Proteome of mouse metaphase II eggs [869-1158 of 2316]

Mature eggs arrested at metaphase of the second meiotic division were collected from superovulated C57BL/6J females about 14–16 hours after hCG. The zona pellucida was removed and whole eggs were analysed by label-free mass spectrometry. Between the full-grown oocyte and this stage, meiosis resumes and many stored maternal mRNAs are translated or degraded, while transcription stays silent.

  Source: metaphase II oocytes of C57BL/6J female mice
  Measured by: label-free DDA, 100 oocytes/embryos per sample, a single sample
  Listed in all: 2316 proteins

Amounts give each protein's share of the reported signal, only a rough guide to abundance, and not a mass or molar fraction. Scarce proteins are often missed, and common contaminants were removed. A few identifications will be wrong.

Rank	Gene	Share (ppm)
869	Ctsd	73
870	Psmd8	73
871	Sms	73
872	Lsm14a	73
873	Rps9	73
874	Rap1b	73
875	Pik3r4	73
876	Tfrc	73
877	Fbp2	73
878	Dhfr	72
879	Spag1	72
880	Map2k4	72
881	Dynll1	71
882	Eif4g2	71
883	Bag6	71
884	Syncrip	71
885	Eif3i	70
886	Lsm6	70
887	Gclm	70
888	Eftud2	70
889	Psmd13	70
890	Golm1	70
891	Manf	70
892	Macf1	70
893	Tbcb	70
894	Tcl1b2	69
895	Ern1	69
896	Eif3b	69
897	Syne1	69
898	Ppid	69
899	Mlec	69
900	Ppme1	68
901	Lhpp	68
902	Tigar	68
903	Gnas	68
904	Txn	68
905	Atic	68
906	Micu1	68
907	Dnajb4	68
908	Pgam5	68
909	Dnajc9	67
910	Pi4k2a	67
911	Mtus1	67
912	Kpna7	67
913	Stub1	66
914	Crym	66
915	Nomo1	66
916	Psmb2	66
917	Rps18	66
918	Slc7a6os	66
919	Necap2	66
920	Eif3m	66
921	Rps26	65
922	Gng12	65
923	Laptm4b	65
924	Ciao1	65
925	Gspt2	65
926	H1.8	65
927	Adpgk	65
928	Pitpna	64
929	Os9	64
930	Ttc9c	64
931	Nit2	64
932	Dctpp1	64
933	Dop1b	64
934	Rab3a	64
935	Rps24	64
936	Psmd7	63
937	Rpl5	63
938	Rps23	63
939	Eif4h	63
940	Vcl	63
941	Mphosph6	63
942	Dars1	63
943	Tardbp	63
944	Eif4a3	62
945	Eif1ax	62
946	Aldh3a2	62
947	Dnajc3	62
948	Dnajb6	61
949	Mcm4	61
950	Clptm1	61
951	Erp44	61
952	Eif3k	61
953	Hsdl2	61
954	Skic8	61
955	Bin2	61
956	Surf4	61
957	Aaas	61
958	Bcap31	61
959	Bpnt1	61
960	Ppm1b	61
961	Cpne3	61
962	Sh3kbp1	61
963	Nlrp4e	61
964	Atp6ap2	61
965	Ap2a1	61
966	Pdxp	60
967	Cnpy4	60
968	Oosp1	60
969	Ap1m1	60
970	Lrpprc	60
971	Mcm2	60
972	Lamtor3	60
973	Sod2	60
974	Pfn2	59
975	Naa35	59
976	Hscb	59
977	Hacd3	58
978	Prkar2a	58
979	Nup133	58
980	Metap2	58
981	Sdf2l1	58
982	Myo18a	58
983	Sbds	58
984	Arpc3	58
985	Tm9sf4	58
986	Ube2o	58
987	Pccb	58
988	Vps4a	57
989	Cul3	57
990	Atp5pb	57
991	Ndufa9	57
992	Naxd	57
993	Mycbp	57
994	Pisd	57
995	Prkd1	57
996	Tmem135	57
997	Pcyox1	56
998	Q91V76	56
999	Btg4	56
1000	Oxct1	56
1001	Tusc3	56
1002	Hat1	56
1003	Vma21	55
1004	Prc1	55
1005	Vps29	55
1006	Swi5	55
1007	Sh3glb2	55
1008	Vma22	55
1009	Ptpa	55
1010	Coasy	55
1011	Rps28	55
1012	Rpl15	55
1013	Pa2g4	55
1014	Gfm1	55
1015	Atp6v1d	55
1016	Arpc4	54
1017	Ube3a	54
1018	Accsl	54
1019	Pgd	54
1020	Lman1	54
1021	Ptrhd1	54
1022	Gspt1	54
1023	Gnb4	54
1024	Sfr1	54
1025	Acsl4	53
1026	Rpl10/Rpl10l	53
1027	Stx17	53
1028	Myh14	53
1029	Ola1	53
1030	Ndufv1	53
1031	Cpeb1	53
1032	Gmfb	53
1033	Vta1	53
1034	Rida	53
1035	Rps11	52
1036	Rab18	52
1037	Ociad1	52
1038	Atl2	52
1039	Glod4	52
1040	Osbp	52
1041	Csrp1	51
1042	Izumo1r	51
1043	Sdhb	51
1044	Psmb5	51
1045	Micos13	51
1046	Ist1	51
1047	Lactb	51
1048	Rps21	51
1049	Atp6v1g1	51
1050	Sar1a	51
1051	Reep2	51
1052	Psmd12	51
1053	Slc3a2	51
1054	Abr	51
1055	Dnm2	51
1056	Cox6c	50
1057	Crk	50
1058	Septin11	50
1059	Tars1	50
1060	Cd55	50
1061	Ndufb10	50
1062	Rpa3	50
1063	Mpst	50
1064	Psmd14	50
1065	Rpa2	50
1066	Shcbp1	50
1067	Kars1	50
1068	Oxsr1	50
1069	Armc10	50
1070	Rab5a	49
1071	Rpl24	49
1072	Scfd2	49
1073	Pigs	49
1074	Isca1	49
1075	Ldhd	49
1076	Mcm3	49
1077	Elavl2/Elavl4	49
1078	Etf1	49
1079	Esrp1	49
1080	Psmd4	49
1081	Gorasp2	49
1082	Naa16	49
1083	Mlycd	49
1084	Pdlim1	48
1085	Ubxn1	48
1086	Eif3c	48
1087	Uqcrb	48
1088	Vps13a	48
1089	Sin3a	48
1090	Rnh1	48
1091	Atp5pf	47
1092	Hnrnpc	47
1093	Mindy1	47
1094	Itpa	47
1095	Naa30	47
1096	Fbxo7	47
1097	Usp47	47
1098	Ppm1h	47
1099	Rps5	47
1100	Acly	46
1101	Pcbd1	46
1102	Rpl8	46
1103	Ipo7	46
1104	Mob4	46
1105	Nup98	46
1106	Cyc1	46
1107	Gfus	46
1108	Naalad2	46
1109	Map1b	46
1110	Rabggta	46
1111	Fam177a1	46
1112	Map2k1	46
1113	Eefsec	46
1114	Lbr	45
1115	Serbp1	45
1116	Fmnl3	45
1117	Acot13	45
1118	Ciapin1	45
1119	Mtch1	45
1120	Bub3	45
1121	Amdhd2	45
1122	RtcA	44
1123	Baiap2l1	44
1124	Trip12	44
1125	Synj1	44
1126	Csnk2b	44
1127	Nup107	44
1128	Slc25a1	44
1129	Ero1b	44
1130	Arpp19	44
1131	Nub1	44
1132	Lpcat1	44
1133	Eif4e	44
1134	Casp4	44
1135	Psap	44
1136	Sec63	44
1137	Ndc1	44
1138	Rps6ka3	44
1139	Rps15a	44
1140	Tmem168	44
1141	Cul2	44
1142	Sirt5	44
1143	Vapb	44
1144	Cab39l	43
1145	Atp5f1d	43
1146	Mindy3	43
1147	Scamp3	43
1148	Cab39	43
1149	Sorbs1	43
1150	Htra2	43
1151	Pam16	43
1152	Mpi	43
1153	Ogt	43
1154	Fam98a	43
1155	Nup54	43
1156	Uqcrfs1	43
1157	Pin1	43
1158	Ethe1	43